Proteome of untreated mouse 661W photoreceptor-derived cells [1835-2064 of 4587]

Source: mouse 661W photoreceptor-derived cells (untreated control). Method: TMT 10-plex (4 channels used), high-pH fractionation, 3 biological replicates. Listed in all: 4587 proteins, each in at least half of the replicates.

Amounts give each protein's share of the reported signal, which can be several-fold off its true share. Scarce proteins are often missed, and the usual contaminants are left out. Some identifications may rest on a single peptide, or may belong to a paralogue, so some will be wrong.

| Gene | Protein name | Amount (ppm) | Found in |
| --- | --- | --- | --- |
| Fnta | Protein farnesyltransferase/geranylgeranyltransferase type-1 subunit alpha | 97 | 3/3 |
| Snx8 | Sorting nexin-8 | 97 | 3/3 |
| Tsc22d2 | TSC22 domain family protein 2 | 96 | 3/3 |
| Tubal3 | Tubulin alpha chain-like 3 | 96 | 3/3 |
| Dag1 | Dystroglycan 1 | 96 | 3/3 |
| Hk2 | Hexokinase-2 | 96 | 3/3 |
| Tacc3 | Transforming acidic coiled-coil-containing protein 3 | 96 | 3/3 |
| Pdcd10 | Programmed cell death protein 10 | 96 | 3/3 |
| Ppic | Peptidyl-prolyl cis-trans isomerase C | 96 | 3/3 |
| Skic2 | Superkiller complex protein 2 | 96 | 3/3 |
| Pura | Transcriptional activator protein Pur-alpha | 96 | 3/3 |
| Inpp5b | Type II inositol 1,4,5-trisphosphate 5-phosphatase | 96 | 3/3 |
| Bcat1 | Branched-chain-amino-acid aminotransferase, cytosolic | 96 | 3/3 |
| P10404 | MLV-related proviral Env polyprotein | 96 | 3/3 |
| Nenf | Neudesin | 96 | 3/3 |
| Sfxn1 | Sideroflexin-1 | 95 | 3/3 |
| Fads2 | Acyl-CoA 6-desaturase | 95 | 3/3 |
| Cog2 | Conserved oligomeric Golgi complex subunit 2 | 95 | 3/3 |
| Rexo2 | Oligoribonuclease, mitochondrial | 95 | 3/3 |
| Cdc23 | Cell division cycle protein 23 homolog | 95 | 3/3 |
| Sarnp | SAP domain-containing ribonucleoprotein | 95 | 2/3 |
| Smc1a | Structural maintenance of chromosomes protein 1A | 95 | 3/3 |
| Coro7 | Coronin-7 | 95 | 3/3 |
| Parn | Poly(A)-specific ribonuclease PARN | 95 | 2/3 |
| Xrcc5 | X-ray repair cross-complementing protein 5 | 95 | 3/3 |
| Arl1 | ADP-ribosylation factor-like protein 1 | 95 | 3/3 |
| Pitpnm1 | Membrane-associated phosphatidylinositol transfer protein 1 | 95 | 3/3 |
| Txndc17 | Thioredoxin domain-containing protein 17 | 95 | 3/3 |
| Elp2 | Elongator complex protein 2 | 95 | 3/3 |
| Slc39a7 | Zinc transporter SLC39A7 | 95 | 3/3 |
| Map2k4 | Dual specificity mitogen-activated protein kinase kinase 4 | 95 | 3/3 |
| Fubp3 | Far upstream element (FUSE)-binding protein 3 | 95 | 3/3 |
| Hnrnpul1 | Heterogeneous nuclear ribonucleoprotein U-like protein 1 | 94 | 3/3 |
| Pofut2 | GDP-fucose protein O-fucosyltransferase 2 | 94 | 3/3 |
| Cyb5b | Cytochrome b5 type B | 94 | 3/3 |
| Ptgr2 | Prostaglandin reductase 2 | 94 | 3/3 |
| Tmed5 | Transmembrane emp24 domain-containing protein 5 | 94 | 3/3 |
| Map1s | Microtubule-associated protein 1S | 94 | 3/3 |
| Pald1 | Paladin | 94 | 2/3 |
| Ipo4 | Importin-4 | 94 | 3/3 |
| Acsl3 | Fatty acid CoA ligase Acsl3 | 94 | 3/3 |
| Stom | Stomatin | 94 | 3/3 |
| Stx4 | Syntaxin-4 | 93 | 3/3 |
| Anln | Anillin | 93 | 3/3 |
| Naga | Alpha-N-acetylgalactosaminidase | 93 | 3/3 |
| Npc1 | NPC intracellular cholesterol transporter 1 | 93 | 3/3 |
| Nisch | Nischarin | 93 | 3/3 |
| Irf2bpl | Probable E3 ubiquitin-protein ligase IRF2BPL | 93 | 3/3 |
| Cask | Peripheral plasma membrane protein CASK | 93 | 3/3 |
| Magi3 | Membrane-associated guanylate kinase, WW and PDZ domain-containing protein 3 | 93 | 3/3 |
| Camk2g | Calcium/calmodulin-dependent protein kinase type II subunit gamma | 93 | 3/3 |
| Gpx1 | Glutathione peroxidase 1 | 93 | 3/3 |
| Setd7 | Histone-lysine N-methyltransferase SETD7 | 92 | 3/3 |
| Rer1 | Protein RER1 | 92 | 3/3 |
| Atp6v1f | V-type proton ATPase subunit F | 92 | 3/3 |
| Rab18 | Ras-related protein Rab-18 | 92 | 3/3 |
| Anapc2 | Anaphase-promoting complex subunit 2 | 92 | 3/3 |
| Gna13 | Guanine nucleotide-binding protein subunit alpha-13 | 92 | 3/3 |
| Trappc3 | Trafficking protein particle complex subunit 3 | 92 | 3/3 |
| Lypla1 | Acyl-protein thioesterase 1 | 91 | 3/3 |
| Rassf2 | Ras association domain-containing protein 2 | 91 | 3/3 |
| Rnmt | mRNA cap guanine-N(7) methyltransferase | 91 | 3/3 |
| Traf2 | TNF receptor-associated factor 2 | 91 | 3/3 |
| Tbc1d13 | TBC1 domain family member 13 | 91 | 3/3 |
| Rilpl1 | RILP-like protein 1 | 91 | 3/3 |
| Agl | Amylo-1,6-glucosidase, 4-alpha-glucanotransferase | 91 | 3/3 |
| Arfgap2 | ADP-ribosylation factor GTPase-activating protein 2 | 91 | 3/3 |
| Emd | Emerin | 91 | 3/3 |
| Adprs | ADP-ribosylhydrolase ARH3 | 91 | 3/3 |
| Map2k6 | Dual specificity mitogen-activated protein kinase kinase 6 | 91 | 3/3 |
| F11r | Junctional adhesion molecule A | 91 | 2/3 |
| Gtf2b | Transcription initiation factor IIB | 91 | 3/3 |
| Pgghg | Protein-glucosylgalactosylhydroxylysine glucosidase | 91 | 3/3 |
| Ccar1 | Cell division cycle and apoptosis regulator protein 1 | 91 | 3/3 |
| Dcakd | Dephospho-CoA kinase domain-containing protein | 91 | 3/3 |
| Hnrnpk | Heterogeneous nuclear ribonucleoprotein K | 91 | 3/3 |
| Tollip | Toll-interacting protein | 91 | 3/3 |
| Arsb | Arylsulfatase B | 90 | 3/3 |
| Acp6 | Lysophosphatidic acid phosphatase type 6 | 90 | 3/3 |
| Nosip | Nitric oxide synthase-interacting protein | 90 | 3/3 |
| Timm13 | Mitochondrial import inner membrane translocase subunit Tim13 | 90 | 3/3 |
| Ppat | Amidophosphoribosyltransferase | 90 | 3/3 |
| Srsf2 | Serine/arginine-rich splicing factor 2 | 90 | 3/3 |
| Slc2a1 | Solute carrier family 2, facilitated glucose transporter member 1 | 90 | 3/3 |
| Sfxn3 | Sideroflexin-3 | 90 | 3/3 |
| Lancl2 | LanC-like protein 2 | 90 | 3/3 |
| Gab1 | GRB2-associated-binding protein 1 | 90 | 3/3 |
| Mecr | Enoyl-[acyl-carrier-protein] reductase, mitochondrial | 90 | 3/3 |
| Coasy | Bifunctional coenzyme A synthase | 90 | 3/3 |
| Atg3 | Ubiquitin-like-conjugating enzyme ATG3 | 90 | 3/3 |
| Msmo1 | Methylsterol monooxygenase 1 | 90 | 3/3 |
| Ddx42 | ATP-dependent RNA helicase DDX42 | 90 | 3/3 |
| Vamp7 | Vesicle-associated membrane protein 7 | 90 | 3/3 |
| Ppp1r8 | Nuclear inhibitor of protein phosphatase 1 | 90 | 3/3 |
| Wdr6 | tRNA (34-2'-O)-methyltransferase regulator WDR6 | 89 | 3/3 |
| Ubxn4 | UBX domain-containing protein 4 | 89 | 3/3 |
| Trip13 | Pachytene checkpoint protein 2 homolog | 89 | 3/3 |
| Tubgcp2 | Gamma-tubulin complex component 2 | 89 | 3/3 |
| Scyl1 | N-terminal kinase-like protein | 89 | 3/3 |
| Dck | Deoxycytidine kinase | 89 | 3/3 |
| Hdgfl2 | Hepatoma-derived growth factor-related protein 2 | 89 | 3/3 |
| Nudt3 | Diphosphoinositol polyphosphate phosphohydrolase 1 | 89 | 3/3 |
| Vasn | Vasorin | 89 | 3/3 |
| Cul4a | Cullin-4A | 89 | 3/3 |
| Ppm1f | Protein phosphatase 1F | 89 | 3/3 |
| Chchd3 | MICOS complex subunit Mic19 | 89 | 3/3 |
| Toe1 | Target of EGR1 protein 1 | 89 | 3/3 |
| Exoc4 | Exocyst complex component 4 | 89 | 3/3 |
| Pip4k2b | Phosphatidylinositol 5-phosphate 4-kinase type-2 beta | 89 | 3/3 |
| Arpc5l | Actin-related protein 2/3 complex subunit 5-like protein | 89 | 3/3 |
| Prim1 | DNA primase small subunit | 89 | 3/3 |
| Cdk5 | Cyclin-dependent kinase 5 | 88 | 3/3 |
| Gltp | Glycolipid transfer protein | 88 | 3/3 |
| Bzw2 | eIF5-mimic protein 1 | 88 | 3/3 |
| Mrps23 | Small ribosomal subunit protein mS23 | 88 | 3/3 |
| Cpox | Oxygen-dependent coproporphyrinogen-III oxidase, mitochondrial | 88 | 3/3 |
| Cyb5a | Cytochrome b5 | 88 | 3/3 |
| Rnaseh2b | Ribonuclease H2 subunit B | 88 | 3/3 |
| P3h1 | Prolyl 3-hydroxylase 1 | 88 | 3/3 |
| Cdv3 | Protein CDV3 | 88 | 3/3 |
| H1fx | H1 histone family, member X | 88 | 3/3 |
| Ppp4r3a | Serine/threonine-protein phosphatase 4 regulatory subunit 3A | 88 | 2/3 |
| Tab1 | TGF-beta-activated kinase 1 and MAP3K7-binding protein 1 | 87 | 3/3 |
| Diablo | Diablo IAP-binding mitochondrial protein | 87 | 3/3 |
| Dpp9 | Dipeptidyl peptidase 9 | 87 | 3/3 |
| Snf8 | Vacuolar-sorting protein SNF8 | 87 | 3/3 |
| Arhgap35 | Rho GTPase-activating protein 35 | 87 | 3/3 |
| Ppp1r2 | Protein phosphatase inhibitor 2 | 87 | 3/3 |
| Ripor1 | Rho family-interacting cell polarization regulator 1 | 87 | 3/3 |
| Fis1 | Mitochondrial fission 1 protein | 87 | 3/3 |
| Haus7 | HAUS augmin-like complex subunit 7 | 87 | 3/3 |
| Pfdn5 | Prefoldin subunit 5 | 87 | 3/3 |
| Dnajb6 | DnaJ homolog subfamily B member 6 | 87 | 2/3 |
| Nudt9 | ADP-ribose pyrophosphatase, mitochondrial | 87 | 3/3 |
| Nipsnap2 | Protein NipSnap homolog 2 | 87 | 3/3 |
| Hdac6 | Protein deacetylase HDAC6 | 87 | 3/3 |
| Psme4 | Proteasome activator complex subunit 4 | 87 | 3/3 |
| Pex19 | Peroxisomal biogenesis factor 19 | 86 | 3/3 |
| Mcu | Calcium uniporter protein, mitochondrial | 86 | 3/3 |
| Galm | Galactose mutarotase | 86 | 3/3 |
| Pacsin3 | Protein kinase C and casein kinase II substrate protein 3 | 86 | 3/3 |
| Commd10 | COMM domain-containing protein 10 | 86 | 3/3 |
| Ppp6r1 | Serine/threonine-protein phosphatase 6 regulatory subunit 1 | 86 | 3/3 |
| Atp5me | ATP synthase F(0) complex subunit e, mitochondrial | 86 | 3/3 |
| Strn3 | Striatin-3 | 86 | 2/3 |
| Mrps22 | Small ribosomal subunit protein mS22 | 86 | 3/3 |
| Sar1b | Small COPII coat GTPase SAR1B | 86 | 3/3 |
| Wasl | Actin nucleation-promoting factor WASL | 86 | 3/3 |
| Pold2 | DNA polymerase delta subunit 2 | 86 | 3/3 |
| Gnao1 | Guanine nucleotide-binding protein G(o) subunit alpha | 86 | 2/3 |
| Vps26b | Vacuolar protein sorting-associated protein 26B | 86 | 3/3 |
| Ufc1 | Ubiquitin-fold modifier-conjugating enzyme 1 | 86 | 3/3 |
| Wasf2 | Actin-binding protein WASF2 | 85 | 3/3 |
| Lmnb1 | Lamin-B1 | 85 | 3/3 |
| Ccdc102a | Coiled-coil domain-containing protein 102A | 85 | 3/3 |
| Ikbkg | NF-kappa-B essential modulator | 85 | 3/3 |
| Mon2 | Protein MON2 homolog | 85 | 2/3 |
| Ppox | Protoporphyrinogen oxidase | 85 | 3/3 |
| Sec24b | Sec24-related gene family, member B (S. cerevisiae) | 85 | 3/3 |
| G3bp1 | Ras GTPase-activating protein-binding protein 1 | 85 | 3/3 |
| Spcs2 | Signal peptidase complex subunit 2 | 85 | 3/3 |
| Vwa8 | von Willebrand factor A domain-containing protein 8 | 85 | 3/3 |
| Crot | Peroxisomal carnitine O-octanoyltransferase | 85 | 3/3 |
| Cops8 | COP9 signalosome complex subunit 8 | 85 | 3/3 |
| Tmem119 | Transmembrane protein 119 | 84 | 3/3 |
| Bag5 | BAG family molecular chaperone regulator 5 | 84 | 3/3 |
| Wdr77 | Methylosome protein WDR77 | 84 | 3/3 |
| Exosc10 | Exosome complex component 10 | 84 | 3/3 |
| Snx7 | Sorting nexin-7 | 84 | 3/3 |
| Pgam5 | Serine/threonine-protein phosphatase PGAM5, mitochondrial | 84 | 3/3 |
| Lancl1 | Glutathione S-transferase LANCL1 | 84 | 3/3 |
| Mdp1 | Magnesium-dependent phosphatase 1 | 84 | 3/3 |
| Ube2h | Ubiquitin-conjugating enzyme E2 H | 84 | 3/3 |
| Gk | Glycerol kinase | 84 | 3/3 |
| Klc4 | Kinesin light chain 4 | 84 | 3/3 |
| Prkra | Interferon-inducible double-stranded RNA-dependent protein kinase activator A | 84 | 3/3 |
| Uba1y | Ubiquitin-like modifier-activating enzyme 1 Y | 84 | 3/3 |
| Abhd10 | Palmitoyl-protein thioesterase ABHD10, mitochondrial | 84 | 3/3 |
| Tacc1 | Transforming acidic coiled-coil-containing protein 1 | 84 | 2/3 |
| Dipk2a | Divergent protein kinase domain 2A | 84 | 3/3 |
| Tmed7 | Transmembrane p24-trafficking protein 7 | 83 | 3/3 |
| Gm3839 | Glyceraldehyde-3-phosphate dehydrogenase | 83 | 3/3 |
| Sec62 | Translocation protein SEC62 | 83 | 3/3 |
| Ufl1 | E3 UFM1-protein ligase 1 | 83 | 3/3 |
| Slc12a4 | Solute carrier family 12 member 4 | 83 | 3/3 |
| Sos1 | Son of sevenless homolog 1 | 83 | 3/3 |
| Nrbp1 | Nuclear receptor-binding protein | 83 | 3/3 |
| Mcmbp | Mini-chromosome maintenance complex-binding protein | 83 | 3/3 |
| Mmp14 | Matrix metalloproteinase-14 | 83 | 3/3 |
| Chmp1a | Charged multivesicular body protein 1a | 82 | 3/3 |
| Ak5 | Adenylate kinase isoenzyme 5 | 82 | 3/3 |
| Tbc1d1 | TBC1 domain family member 1 | 82 | 3/3 |
| Atl2 | Atlastin-2 | 82 | 3/3 |
| Heatr6 | HEAT repeat-containing protein 6 | 82 | 3/3 |
| Mtch2 | Mitochondrial carrier homolog 2 | 82 | 3/3 |
| Nid2 | Nidogen-2 | 82 | 3/3 |
| Cox5a | Cytochrome c oxidase subunit 5A, mitochondrial | 82 | 3/3 |
| Mcts1 | Malignant T-cell-amplified sequence 1 | 82 | 2/3 |
| Agk | Acylglycerol kinase, mitochondrial | 82 | 3/3 |
| Prpf6 | Pre-mRNA-processing factor 6 | 82 | 3/3 |
| Ubr5 | E3 ubiquitin-protein ligase UBR5 | 82 | 3/3 |
| Rala | Ras-related protein Ral-A | 82 | 3/3 |
| Wdr26 | WD repeat-containing protein 26 | 82 | 3/3 |
| Cryzl1 | Quinone oxidoreductase-like protein 1 | 82 | 3/3 |
| Brk1 | Protein BRICK1 | 81 | 3/3 |
| Cpne3 | Copine-3 | 81 | 3/3 |
| Dynll1 | Dynein light chain 1, cytoplasmic | 81 | 3/3 |
| Lsm3 | U6 snRNA-associated Sm-like protein LSm3 | 81 | 3/3 |
| Ube2r2 | Ubiquitin-conjugating enzyme E2 R2 | 81 | 3/3 |
| Prrc1 | Protein PRRC1 | 81 | 3/3 |
| Col8a1 | Collagen alpha-1(VIII) chain | 81 | 3/3 |
| Gpsm1 | G-protein-signaling modulator 1 | 81 | 3/3 |
| Hpf1 | Histone PARylation factor 1 | 81 | 3/3 |
| Ythdf2 | YTH domain-containing family protein 2 | 81 | 3/3 |
| Agfg2 | Arf-GAP domain and FG repeat-containing protein 2 | 81 | 3/3 |
| Tmem109 | Voltage-gated monoatomic cation channel TMEM109 | 81 | 3/3 |
| Ftl1 | Ferritin light chain 1 | 81 | 3/3 |
| Pold1 | DNA polymerase delta catalytic subunit | 81 | 3/3 |
| Tfam | Transcription factor A, mitochondrial | 81 | 3/3 |
| Fdxr | NADPH:adrenodoxin oxidoreductase, mitochondrial | 81 | 3/3 |
| Mcam | Cell surface glycoprotein MUC18 | 81 | 3/3 |
| Elavl1 | ELAV-like protein 1 | 80 | 3/3 |
| Fxr2 | Fragile X mental retardation syndrome-related protein 2 | 80 | 3/3 |
| Tcof1 | Treacle protein | 80 | 3/3 |
| Pacs1 | Phosphofurin acidic cluster sorting protein 1 | 80 | 3/3 |
| Rps23 | Small ribosomal subunit protein uS12 | 80 | 3/3 |
| Cstf2 | Cleavage stimulation factor subunit 2 | 80 | 2/3 |
| Abr | Active breakpoint cluster region-related protein | 80 | 3/3 |
| Ptges2 | Prostaglandin E synthase 2 | 80 | 3/3 |
| Phkb | Phosphorylase b kinase regulatory subunit beta | 80 | 3/3 |